Arabidopsis thaliana ABCE2, ABC transporter E family member 2

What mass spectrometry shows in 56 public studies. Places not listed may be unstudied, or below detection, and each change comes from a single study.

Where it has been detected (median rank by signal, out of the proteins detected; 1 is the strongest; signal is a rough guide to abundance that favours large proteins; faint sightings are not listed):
cell suspension culture [#490 of 4800 (1 study)]
seed [#720 of 4400 (2 studies, 520 to 910)]
mature pollen [#820 of 3700 (1 study)]
root [#1200 of 5700 (6 studies, 720 to 2100)]
leaf epidermis [#1100 of 3700 (1 study)]
whole plant [#1300 of 4600 (5 studies, 740 to 1800)]
seedling [#1300 of 4200 (16 studies, middle half 880 to 1500)]
leaf epidermis (Arabidopsis thaliana with Fusarium graminearum) [#1200 of 3600 (1 study)]
shoot [#1400 of 4400 (5 studies, 740 to 2400)]
leaf [#1100 of 3000 (8 studies, middle half 980 to 1600)]
rosette [#1200 of 3100 (4 studies, 850 to 1900)]
cultured cells [#1300 of 3500 (3 studies, 690 to 1400)]
dry seed [#1300 of 2800 (1 study)]
embryo [#1300 of 1900 (1 study)]
seedling (Arabidopsis thaliana with Actinacidiphila cocklensis) [#1500 of 2400 (1 study)]
seedling (Arabidopsis thaliana with Actinacidiphila bryophytorum) [#1500 of 2400 (1 study)]

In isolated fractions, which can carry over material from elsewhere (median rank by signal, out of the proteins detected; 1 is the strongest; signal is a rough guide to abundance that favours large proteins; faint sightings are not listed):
cell suspension culture, soluble fraction [#580 of 6000 (1 study)]
cultured cells, clathrin-coated vesicles [#840 of 3400 (1 study)]
seed, polysomes [#1200 of 5300 (1 study)]
seed, monosomes [#1600 of 6300 (1 study)]

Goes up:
Arabidopsis thaliana suspension cell cultures; phosphate vs phosphate-starved: 1.7-fold (n=4)
whole seedlings of Arabidopsis thaliana Col-0 grown 3 days in the dark; 72 h white light vs 0 h (etiolated): 1.6-fold (n=3)

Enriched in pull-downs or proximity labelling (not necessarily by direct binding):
anti-GFP pull-downs from 4-day-old Arabidopsis thaliana seedlings; TPLATE-SWM-GFP pull-down vs Col-0 control: 5.7-fold (n=3)
anti-HA immunoprecipitates from Arabidopsis thaliana seedlings; 3HA-FBW2 pull-down in ago1-27 mutant vs Col-0 control: quantified only in FBW2 in ago1-27 (n=4)
immunoprecipitates from mitochondria-enriched fractions of Arabidopsis thaliana seedlings; RPL18 pull-down vs Col-0 control: quantified only in RPL18 IP (n=2)
anti-GFP pull-downs from three-week-old Arabidopsis thaliana plants; SWP73B-YFP pull-down vs YFP-only control: 2.5-fold (n=6)
anti-GFP pull-downs from three-week-old Arabidopsis thaliana plants; SWP73A-YFP pull-down vs YFP-only control: 3.3-fold (n=6)
m7GTP cap pull-downs from whole wild-type Col-0 Arabidopsis thaliana plants vs blank agarose bead pull-downs from whole wild-type Col-0 Arabidopsis thaliana plants; m7GTP cap pull-down vs blank agarose bead control, TuMV-infected: quantified only in WT TuMV cap (n=2)
m7GTP cap pull-downs from whole eif4e1 knockout Arabidopsis thaliana plants vs blank agarose bead pull-downs from whole eif4e1 knockout Arabidopsis thaliana plants; m7GTP cap pull-down vs blank agarose bead control, TuMV-infected: quantified only in KO TuMV cap (n=2)